EMC7 – Endoplasmic reticulum membrane protein complex subunit 7, Homo sapiens (entries 1 to 236 of 708)

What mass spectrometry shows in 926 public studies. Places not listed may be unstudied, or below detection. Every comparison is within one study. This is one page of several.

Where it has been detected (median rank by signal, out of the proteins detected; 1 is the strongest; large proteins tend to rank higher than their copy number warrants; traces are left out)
  pancreatic stroma [rank 320 of 5300 (1 study)]
  exocrine pancreas parenchyma [rank 600 of 5900 (1 study)]
  thoracic aorta [rank 730 of 6800 (1 study)]
  NUGC-4 cells [rank 620 of 2300 (1 study)]
  KM12 cells [rank 1100 of 6700 (1 study)]
  gingival epithelial cells [rank 480 of 1100 (1 study)]
  OV231 cells [rank 1200 of 7200 (1 study)]
  bile duct [rank 970 of 4600 (1 study)]
  MKN45 cells [rank 710 of 2400 (1 study)]
  IMR-90 cells [rank 1300 of 7500 (1 study)]
  iPSC-derived cardioids [rank 1000 of 4600 (1 study)]
  prostate cancer organoids [rank 1300 of 7100 (1 study)]
  astrocytes (Homo sapiens with Human immunodeficiency virus 1 with Severe acute respiratory syndrome coronavirus 2) [rank 1200 of 5600 (1 study)]
  PEO1 cells [rank 1300 of 6300 (1 study)]
  astrocytes (Homo sapiens with Severe acute respiratory syndrome coronavirus 2) [rank 1200 of 5600 (1 study)]
  HFE145 cells [rank 810 of 2400 (1 study)]
  microglia [rank 1500 of 7200 (1 study)]
  stratum corneum [rank 1000 of 3500 (1 study)]
  QBI-293 cells [rank 1500 of 7000 (1 study)]
  proximal tubular epithelial cells [rank 1400 of 6400 (1 study)]
  temporal artery [rank 1200 of 4200 (1 study)]
  fibroblasts (Homo sapiens with Human betaherpesvirus 5) [rank 1600 of 6900 (1 study)]
  SCC61 cells [rank 1100 of 3300 (1 study)]
  differentiated neural progenitor cells [rank 1500 of 5900 (1 study)]
  CHME3 cells [rank 1200 of 3800 (1 study)]
  U-87 MG cells [rank 1700 of 7900 (2 studies, 830 to 2600)]
  valve interstitial cells [rank 1700 of 7600 (1 study)]
  CHLA-266 cells [rank 1000 of 2700 (1 study)]
  blood outgrowth endothelial cells [rank 1800 of 8300 (1 study)]
  JHOC-5 cells [rank 1600 of 6900 (2 studies, 1000 to 2300)]
  Huh7 cells [rank 1700 of 7300 (10 studies, middle half 1600 to 2400)]
  induced hepatocytes [rank 1500 of 5900 (1 study)]
  HCT-15 cells [rank 1500 of 5400 (1 study)]
  AC16 cells [rank 1600 of 6500 (2 studies)]
  iPSC-derived endothelial cells [rank 1600 of 6700 (1 study)]
  H460 cells [rank 1400 of 4800 (2 studies, 950 to 1900)]
  pheochromocytoma cells [rank 1200 of 3600 (1 study)]
  fibroblasts [rank 1600 of 5700 (6 studies, 1200 to 3500)]
  occipital artery [rank 1300 of 4200 (1 study)]
  SNU-387 cells [rank 1600 of 6300 (2 studies, 1300 to 2000)]
  WI-38 cells [rank 1000 of 2500 (1 study)]
  glioma stem cells [rank 1700 of 7000 (3 studies, 1500 to 3500)]
  LGG275 astrocytoma cells [rank 1500 of 5300 (1 study)]
  PC-3 cells [rank 1700 of 6400 (9 studies, middle half 1200 to 1900)]
  HK-2 cells [rank 1400 of 4600 (2 studies, 1200 to 1700)]
  A431 cells [rank 1900 of 7900 (3 studies, 1600 to 2000)]
  HCC1937 cells [rank 1300 of 4100 (1 study)]
  1411H cells [rank 960 of 2100 (1 study)]
  OMM2.3 cells [rank 1200 of 3300 (1 study)]
  SQ20B cells [rank 1200 of 3200 (1 study)]
  melanoma tumor [rank 1100 of 2700 (1 study)]
  kidney endothelial cells [rank 2000 of 8500 (1 study)]
  HFF-1 cells (Homo sapiens with Human betaherpesvirus 5) [rank 1500 of 5100 (1 study)]
  NCI-H1975 cells [rank 1900 of 7900 (1 study)]
  NCI-H23 cells [rank 1700 of 6100 (2 studies, 1600 to 1800)]
  liver endothelial cells [rank 2000 of 8400 (1 study)]
  bronchoalveolar lavage fluid [rank 1500 of 4600 (1 study)]
  placenta barrier model [rank 1800 of 7000 (1 study)]
  KM12L4a cells [rank 1700 of 5600 (1 study)]
  iPSC-derived cardiomyocytes [rank 1700 of 6100 (6 studies, 1200 to 2500)]
  brain endothelial cells [rank 2000 of 8500 (1 study)]
  BLM cells [rank 2000 of 7700 (1 study)]
  amniotic fluid cells [rank 1200 of 2700 (1 study)]
  stem cell-derived cerebral organoids [rank 1700 of 5600 (1 study)]
  SK-MEL-147 cells [rank 2000 of 8000 (1 study)]
  HSMM-C3 cells [rank 1400 of 4100 (1 study)]
  HLE-B3 cells [rank 1500 of 4600 (1 study)]
  germinal vesicle oocytes [rank 1700 of 6000 (1 study)]
  osteosarcoma cells [rank 1900 of 7100 (1 study)]
  BT-20 cells [rank 1800 of 6000 (2 studies, 1300 to 2200)]
  A549 cells (Homo sapiens with Influenza A virus) [rank 1900 of 7100 (4 studies, 1600 to 2600)]
  SCaBER cells [rank 1700 of 5400 (1 study)]
  LNCaP cells [rank 1800 of 6100 (6 studies, 1400 to 2300)]
  MDA-MB-415 cells [rank 1400 of 4000 (1 study)]
  Hs 578T cells [rank 1700 of 5800 (1 study)]
  T-ALL cells [rank 2000 of 7500 (1 study)]
  urothelial tumor cells [rank 1400 of 3700 (1 study)]
  endothelial colony forming cells [rank 2100 of 8300 (1 study)]
  THP-1 macrophages (Homo sapiens with Vaccinia virus) [rank 2000 of 7200 (1 study)]
  pericytes (Homo sapiens with Human immunodeficiency virus 1 with Severe acute respiratory syndrome coronavirus 2) [rank 1900 of 6500 (1 study)]
  oral squamous cell carcinoma [rank 1600 of 4600 (1 study)]
  lung adenocarcinoma cells [rank 1900 of 7100 (2 studies, 1500 to 2400)]
  Calu-3 cells [rank 2000 of 7400 (2 studies, 1200 to 2700)]
  MCF10A cells [rank 1800 of 6300 (7 studies, 1400 to 3700)]
  lung endothelial cells [rank 2100 of 8500 (1 study)]
  VL-17A cells [rank 1800 of 6100 (1 study)]
  skin organoid epidermis [rank 2000 of 7100 (1 study)]
  BE(2)-C cells [rank 2000 of 7400 (1 study)]
  Huh1 cells [rank 1800 of 5900 (2 studies, 1400 to 2200)]
  DKFZ-BT66 cells [rank 1800 of 5700 (1 study)]
  pericytes (Homo sapiens with Severe acute respiratory syndrome coronavirus 2) [rank 1900 of 6500 (1 study)]
  interventricular septum [rank 1700 of 5400 (1 study)]
  NCH82 cells [rank 1200 of 2600 (1 study)]
  JSQ-3 cells [rank 1400 of 3300 (1 study)]
  cultured cancer cells [rank 2200 of 8300 (1 study)]
  HepG2 cells [rank 2000 of 6700 (17 studies, middle half 1600 to 2500)]
  osteoblasts [rank 2000 of 7100 (1 study)]
  BT12 cells [rank 1200 of 2400 (1 study)]
  cardiac endothelial cells [rank 2200 of 8400 (1 study)]
  HSC-6 cells [rank 1400 of 3200 (1 study)]
  pleura [rank 1800 of 5500 (1 study)]
  A549 cells [rank 2000 of 6500 (24 studies, middle half 1400 to 2500)]
  CuFi-5 cells [rank 1500 of 3700 (1 study)]
  1321N1 cells [rank 2600 of 11000 (1 study)]
  HUVEC [rank 2000 of 6500 (5 studies, 1600 to 2300)]
  DU145 cells [rank 2000 of 6200 (2 studies, 1700 to 2200)]
  LS1034 cells [rank 2200 of 7900 (1 study)]
  H1299 cells [rank 2100 of 7300 (3 studies, 1800 to 2800)]
  skeletal muscle [rank 1600 of 4200 (5 studies, 1400 to 2300)]
  hESC-derived organoids [rank 2100 of 7200 (1 study)]
  bone marrow mesenchymal stem cells [rank 1900 of 5500 (2 studies, 1600 to 2200)]
  BeWo b30 cells [rank 1600 of 4000 (1 study)]
  EBC-1 cells [rank 1800 of 5000 (2 studies, 1700 to 1800)]
  dermal fibroblasts [rank 1800 of 5300 (10 studies, middle half 1600 to 2500)]
  glioblastoma cells [rank 2000 of 6400 (5 studies, 1100 to 3300)]
  prostate cancer cells [rank 2300 of 8400 (2 studies, 1800 to 2800)]
  cardiac fibroblasts [rank 1400 of 3200 (2 studies, 1200 to 1600)]
  SCC-25 cells [rank 1400 of 3300 (1 study)]
  intestine [rank 1300 of 2600 (1 study)]
  SaOS-2 cells [rank 2100 of 7000 (1 study)]
  iPSC-derived neurons [rank 2100 of 6800 (6 studies, 1900 to 2400)]
  AGS cells [rank 1900 of 5300 (3 studies, 1500 to 2300)]
  T-REx-293 cells [rank 2200 of 7100 (2 studies, 1900 to 2400)]
  KM12SM cells [rank 2100 of 6700 (1 study)]
  aortic endothelial cells [rank 2000 of 6100 (2 studies, 1900 to 2100)]
  CD8+ CAR-T cells [rank 2100 of 6400 (1 study)]
  granulosa cells [rank 1800 of 4600 (3 studies, 1700 to 2100)]
  RD cells [rank 2300 of 7700 (2 studies, 2100 to 2500)]
  keratinocytes [rank 1700 of 4100 (4 studies, 1400 to 1900)]
  glioblastoma stem cells [rank 1300 of 2500 (1 study)]
  H1975 cells [rank 1400 of 3000 (1 study)]
  monocyte-derived macrophages [rank 2000 of 5700 (6 studies, 1300 to 2600)]
  astrocytes [rank 1800 of 4800 (2 studies, 1600 to 2000)]
  Jurkat cells [rank 2100 of 6500 (11 studies, middle half 1800 to 3200)]
  iPSC-derived astrocytes [rank 2100 of 6800 (4 studies, 1400 to 3200)]
  bone marrow stromal stem cells [rank 1600 of 3700 (1 study)]
  HMy2.C1R cells [rank 2300 of 7700 (1 study)]
  cytotrophoblast progenitor cells [rank 1400 of 2900 (1 study)]
  OECM-1 cells [rank 2100 of 6700 (1 study)]
  mesangial cells [rank 2200 of 6800 (1 study)]
  Caco-2 cells [rank 2000 of 5900 (2 studies, 1500 to 2500)]
  BT-549 cells [rank 2200 of 7000 (3 studies, 1500 to 2200)]
  MV4-11 cells [rank 2200 of 6700 (5 studies, 1600 to 3400)]
  urothelial tumoroids [rank 1600 of 3800 (1 study)]
  SH-SY5Y cells [rank 2300 of 7500 (10 studies, middle half 2100 to 2900)]
  trophectoderm stem cells [rank 1500 of 3000 (1 study)]
  skin fibroblasts [rank 1800 of 4400 (7 studies, 880 to 3200)]
  tumor-associated macrophages [rank 1800 of 4700 (2 studies, 1300 to 2400)]
  HT-1080 cells [rank 1900 of 5000 (5 studies, 1700 to 2000)]
  A549-ACE2 cells (Homo sapiens with Severe acute respiratory syndrome-related coronavirus) [rank 2000 of 5700 (1 study)]
  HPAF-II cells [rank 1600 of 3400 (2 studies, 900 to 2200)]
  pericytes [rank 2200 of 6500 (1 study)]
  RH36 cells [rank 1700 of 4300 (1 study)]
  MO3.13 cells [rank 1500 of 3200 (1 study)]
  KM12C cells [rank 2200 of 6800 (1 study)]
  giant cell tumor of bone cells [rank 2300 of 7000 (1 study)]
  HAP1 cells [rank 2300 of 7100 (9 studies, middle half 1900 to 2600)]
  organotypic epidermis [rank 2200 of 6700 (1 study)]
  WM239A cells [rank 2300 of 7200 (1 study)]
  LN-229 cells [rank 1500 of 2900 (1 study)]
  iPSC-derived microglia [rank 2200 of 6700 (2 studies, 1900 to 2600)]
  HEL cells [rank 2000 of 5500 (1 study)]
  OVCAR-3 cells [rank 2500 of 8700 (2 studies, 1600 to 3400)]
  SK-MEL-28 cells [rank 2300 of 7000 (2 studies, 1900 to 2600)]
  pancreatic β-like cell spheroids [rank 1300 of 2400 (1 study)]
  HepAD38 cells [rank 1800 of 4400 (1 study)]
  CD4+ T cells [rank 2400 of 7700 (2 studies, 880 to 3900)]
  U2OS cells [rank 2100 of 5900 (16 studies, middle half 1900 to 2400)]
  patient-derived glioblastoma cells [rank 1800 of 4100 (1 study)]
  articular chondrocytes [rank 2300 of 7200 (1 study)]
  LNCaP AI cells [rank 2300 of 6700 (1 study)]
  pluripotent stem cells [rank 2100 of 5600 (1 study)]
  ABC-1 cells [rank 1600 of 3300 (1 study)]
  A549-ACE2 cells [rank 2100 of 5700 (3 studies, 1900 to 2600)]
  frontal cortex [rank 1800 of 4100 (1 study)]
  primary hepatocytes [rank 2000 of 5400 (2 studies)]
  induced neurons [rank 2400 of 7600 (3 studies, 2200 to 2700)]
  trophectoderm-like cells [rank 2600 of 8600 (1 study)]
  umbilical vein endothelial cells [rank 2100 of 5900 (3 studies, 1600 to 3000)]
  cardiac microtissue [rank 1600 of 3300 (1 study)]
  HEK293 cells [rank 2200 of 6400 (41 studies, middle half 1700 to 2700)]
  HUVEC-CS cells [rank 2200 of 5900 (1 study)]
  A549-hACE2 cells (Homo sapiens with Severe acute respiratory syndrome coronavirus 2) [rank 2300 of 6700 (1 study)]
  ERα-CALUX cells [rank 1900 of 4700 (1 study)]
  2-cell embryo [rank 2200 of 6100 (1 study)]
  Hep3B2.1-7 cells [rank 2300 of 6600 (1 study)]
  SU.86.86 cells [rank 2500 of 7900 (1 study)]
  RD cells (Homo sapiens with Enterovirus A71) [rank 1400 of 2600 (1 study)]
  pancreatic ductal adenocarcinoma xenograft (Homo sapiens with Mus musculus) [rank 1500 of 2800 (1 study)]
  Huh7 xenograft tumor (Homo sapiens with Mus musculus) [rank 1900 of 4400 (1 study)]
  OE19 cells [rank 1600 of 3200 (1 study)]
  SW1463 cells [rank 2600 of 8600 (1 study)]
  kidney [rank 1900 of 4500 (1 study)]
  A549-ACE2 cells (Homo sapiens with Severe acute respiratory syndrome coronavirus 2) [rank 2100 of 5700 (3 studies, 2100 to 2600)]
  EGI-1 cells [rank 2200 of 5800 (1 study)]
  Merkel cell carcinoma xenograft tumor (Homo sapiens with Mus musculus) [rank 2900 of 11000 (1 study)]
  A549-hACE2 cells [rank 2300 of 6700 (1 study)]
  MCF-7 cells [rank 2100 of 5300 (24 studies, middle half 1400 to 2400)]
  NCI-H2030 cells [rank 2200 of 5600 (2 studies, 2000 to 2300)]
  brain organoids (Homo sapiens with Oropouche virus) [rank 2100 of 5200 (1 study)]
  SNU-423 cells [rank 2300 of 6600 (1 study)]
  leukemic stem/progenitor cells [rank 2500 of 7800 (1 study)]
  HFFF2 cells (Homo sapiens with Human betaherpesvirus 5) [rank 2400 of 6800 (1 study)]
  UM-UC-3 cells [rank 2100 of 5200 (1 study)]
  adipocytes [rank 1800 of 3700 (2 studies, 1600 to 1900)]
  WaGa cells (Homo sapiens with Merkel cell polyomavirus) [rank 1900 of 4200 (1 study)]
  SW480 cells [rank 2500 of 7400 (6 studies, 1800 to 3400)]
  blastocyst [rank 2200 of 5800 (1 study)]
  jejunal enterocytes [rank 2300 of 6200 (1 study)]
  induced pluripotent stem cells [rank 2600 of 7700 (14 studies, middle half 2100 to 2900)]
  HFF-1 cells [rank 2100 of 5400 (3 studies, 1100 to 2600)]
  H4 neuroglioma cells [rank 1700 of 3500 (1 study)]
  K562 cells [rank 2400 of 6500 (18 studies, middle half 2000 to 2800)]
  colorectal tumor [rank 2900 of 10000 (1 study)]
  143B cells [rank 2000 of 4500 (1 study)]
  stem cell-derived islets [rank 2000 of 4700 (1 study)]
  Ishikawa cells [rank 2200 of 5400 (2 studies, 1900 to 2400)]
  H4 cells [rank 2100 of 5100 (1 study)]
  K029A cells [rank 2400 of 6600 (1 study)]
  KYSE-270 cells [rank 2700 of 8300 (1 study)]
  breast cell lines [rank 1400 of 2300 (1 study)]
  SKOV3-IP1 cells [rank 2400 of 6300 (1 study)]
  293T cells [rank 2600 of 7600 (1 study)]
  GAMG cells [rank 2500 of 7000 (2 studies, 1800 to 3200)]
  iPSC-derived macrophages [rank 2000 of 4500 (4 studies, 1400 to 2500)]
  SK-N-SH cells (Homo sapiens with Severe acute respiratory syndrome coronavirus 2) [rank 2000 of 4600 (1 study)]
  RKO cells [rank 2300 of 5900 (7 studies, 2000 to 4600)]
  PeTa cells [rank 1800 of 3700 (1 study)]
  THP-1 cells [rank 2300 of 5900 (11 studies, middle half 2100 to 3200)]
  Huh7 cells (Homo sapiens with SARS coronavirus) [rank 2400 of 6500 (1 study)]
  gastric cancer cell lines [rank 2600 of 7500 (1 study)]
  DLD-1 cells [rank 2100 of 4600 (7 studies, 1200 to 2600)]
  THP-1 macrophages [rank 2200 of 5200 (6 studies, 1900 to 2800)]
  cholangiocytes [rank 2600 of 7500 (1 study)]
  pancreatic islets [rank 2300 of 5800 (2 studies, 1900 to 2800)]
  2102Ep cells [rank 1700 of 3200 (1 study)]